== Proteome of primary mast cells sorted from human adipose tissue (rows 1–494 of 2967) ==

Connective tissue-type mast cells were sorted from human fat and analysed whole by mass spectrometry. Mast cells are tissue-resident immune cells whose secretory granules store proteases, proteoglycans and amines, which are released when the cell is activated in allergy and inflammation. Peptides were dimethyl-labelled and fractionated before analysis.

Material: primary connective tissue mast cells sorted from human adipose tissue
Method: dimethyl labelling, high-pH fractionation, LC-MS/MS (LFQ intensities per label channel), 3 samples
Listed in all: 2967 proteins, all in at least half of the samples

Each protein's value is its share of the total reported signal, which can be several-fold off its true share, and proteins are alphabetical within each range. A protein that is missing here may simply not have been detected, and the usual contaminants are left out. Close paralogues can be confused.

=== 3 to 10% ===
CMA1
CPA3
TPSAB1/TPSB2
VIM

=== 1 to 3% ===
ACTB
AHNAK
ANXA1
CTSG
H4C1
LMNA
SERPINB1
VAT1

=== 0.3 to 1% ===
ACTN4
ALDH1A1
ALDOA
ANXA2/ANXA2P2
ANXA6
ATP5F1A
ATP5F1B
CAPG
CD44
CTSD
EEF1A1P5/EEF1A1
ENO1
GAPDH
GM2A
GPNMB
H2AX
H2BC13/H2BC14/H2BC15/…
H3C15/H3-4/H3-3A/…
HEXB
HSPA1B/HSPA1A
IQGAP1
LCP1
LGALS3
MAOB
MSN
MYH9
NPC2
PEBP1
PGK1
PKM
PPIA
PRDX1
PRDX6
RPS27A
S100A4
S100A6
SPTAN1
SPTBN1
TPI1
VWA5A

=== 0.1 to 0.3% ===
ACO2
AKR1A1
AKR1B1
ANXA11
ANXA4
ANXA5
ARHGDIA
ARHGDIB
ATP1A1
BASP1
CALM3/CALM2/CALM1
CANX
CAP1
CAVIN2
CD63
CD9
CFL1
CLIC1
CLTC
CSE1L
CTSB
DPYSL2
DYNC1H1
EEF2
ESYT1
FLII
FLNA
FLNB
GANAB
GBE1
GDI2
GLUD1
GNAI2
GNB1
GNS
GSN
GSR
GZMH
H1-4
HADHA
HBB
HEXA
HNRNPD
HP1BP3
HPGD
HSP90AA1
HSP90B1
HSPA5
HSPA8
HSPA9
HSPD1
HSPE1
IQGAP2
KIT
LAMP1
LDHA
LDHB
LGALS1
LRPPRC
MDH1
MDH2
MYL6
NCL
NIBAN2
NPM1
P4HB
PDIA3
PFN1
PGAM1
PLEC
PPIB
PRDX3
PSAP
PTGS1
PTPRC
RAB27B
RAB7A
RAC2
RHOG
RNH1
SERPINA1
SGSH
SLC25A5
SMC3
SOD1
STXBP2
TAGLN2
TALDO1
TLN1
TPM4
TUBA4A
TUBB4B
UBA1
VCL
VCP
WDR1
YWHAE
YWHAZ

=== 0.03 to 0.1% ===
ACAA2
ACADS
ACADVL
ACAT1
ACLY
ACSL4
ACTBL2
ACTR2
ACTR3
ADH5
AHCY
AK3
ALDH9A1
ALOX5
ALOX5AP
ANP32A
ANXA7
APEX1
APMAP
ARF3
ARF6
ARHGAP1
ARL8B
ARPC1B
ARPC2
ARPC4
ARSA
ASAH1
ATIC
ATL3
ATP2A2
ATP2A3
ATP5F1C
ATP5PB
ATP5PD
ATP5PO
BANF1
BCAP31
BLVRA
BTK
CALB2
CALR
CAND1
CAPN1
CAPNS1
CAPZA2
CAPZB
CAT
CAVIN1
CCT2
CCT3
CCT4
CCT5
CCT6A
CCT7
CCT8
CD59
CD82
CKAP4
COPA
COQ6
COTL1
COX4I1
COX5B
CRYZ
CS
CSTB
CTSZ
CYB5R3
DBI
DDAH2
DDB1
DDOST
DDX17
DDX39B
DECR1
DHX9
DLD
DLST
DOCK2
ECH1
EEA1
EEF1D
EIF4A2
ENDOD1
ENO2
ESD
ETFA
ETFB
FABP4
FERMT3
FHL1
FTH1
FUBP1
GATD3
GDI1
GLOD4
GNAS
GNG2
GOT2
GPI
GPX1
GPX4
GRN
GSTM2
GSTM3
GSTM5
GSTO1
GSTP1
GUSB
GZMB
H1-0
H2AZ2/H2AZ1
H2BC26
HADHB
HBA1
HK1
HMGB1/HMGB1P1
HNRNPA1/HNRNPA1L2/HNRNPA1L3
HNRNPA2B1
HNRNPC
HNRNPH1
HNRNPK
HNRNPL
HNRNPM
HNRNPU
HNRNPUL2
HPGDS
HSD17B10
HSD17B4
HSP90AB1
HSPA6/HSPA7
HSPB1
HSPG2
IDH1
IDH2
IDH3A
IGHG1
IGKC
ILF3
IMMT
ITGB1
KPNB1
LMNB1
LMNB2
LPCAT2
LXN
LYN
MACF1
MACROH2A1
MAN2B1
MAN2C1
MAPRE1
MBOAT7
MT-CO2
MTHFD1
MYH1
NAGA
NAGK
NHERF1
NME1
NNT
NONO
NSF
NUMA1
OGDH
PACSIN2
PARK7
PARP1
PCBP1
PCYOX1
PDCD6IP
PDIA4
PDIA6
PEPD
PGD
PGM1
PGM2
PHB1
PHB2
PPA2
PPP2R1A
PPP3CA
PRCP
PRDX2
PRDX5
PRKAR1A
PRKCSH
PRKDC
PSMA3
PSMA4
PSMA7
PSME1
PTPN6
RAB11B/RAB11A
RAB14
RAB1A
RAB2A
RAB32
RAB6A
RACK1
RAD23B
RALA
RAN
RAP1B/RAP1BL
RELA
RENBP
RHOA/RHOC
RNASET2
RNPEP
RPA1
RPL12
RPL7
RPL8
RPLP0/RPLP0P6
RPLP2
RPN1
RPN2
RPS2
RPS3
RPS3A
RPS4X
RPS9
RPSA
RTN4
S100A10
S100A11
SDHA
SEPTIN11
SEPTIN2
SEPTIN7
SEPTIN9
SERPINA3
SERPINB6
SERPINB9
SET/SETSIP
SFN
SFPQ
SFXN3
SLC25A24
SLC25A3
SMC1A
SND1
SNX5
SOD2
SPTB
SSB
ST13/ST13P5/ST13P4
STIP1
STX3
SUMO2
SYNCRIP
TCP1
TKT
TMT1A
TSN
TSPO
TUBA1C
TUBB
TUFM
TXN
UBE2N/UBE2NL
UNC13D
UQCRC1
UQCRC2
VDAC1
VDAC2
VPS13C
VPS35
XRCC5
XRCC6
YWHAB
YWHAG
YWHAH
YWHAQ

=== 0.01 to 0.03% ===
AK2
ALDH4A1
AP1B1
ARHGAP25
ARL6IP5
ARPC5
ATP5F1D
ATP5PF
ATP6V1A
CAPN2
CYFIP1
DCTN1
DCTN2
DES
DHRS7
DPP4
DPP7
EEF1G
ELMO1
EML2
FAH
FECH
FSCN1
GALC
GGH
GLB1
GLO1
GNB2
H1-5
HDGF
HNRNPA0
HNRNPA3
HSPA4
IVD
LASP1
LMAN1
LMAN2
MYL12A/MYL12B
OPA1
PDHA1
PML
PRKAR2A
PSMA6
RAB37
RAB44
RAB5C
RPL10A
RPL18
RPL4
RPL7A
RPS12
RPS18
RPS20
RRBP1
RTCB
SACM1L
SEC22B
SLC25A11
SRI
STOML2
SUCLA2
SYNGR2
TF
TPR
TRIM28
UBA2
UGP2
VAMP8
VDAC3

The granule proteases tryptase, mast cell carboxypeptidase A3, chymase and cathepsin G are four of the five most abundant proteins, which marks these as connective tissue-type mast cells. Monoamine oxidase B and beta-hexosaminidase also rank high, in line with the amine handling and granule content of mast cells. Vimentin, actin, lamin and histones make up much of the remaining top of the list.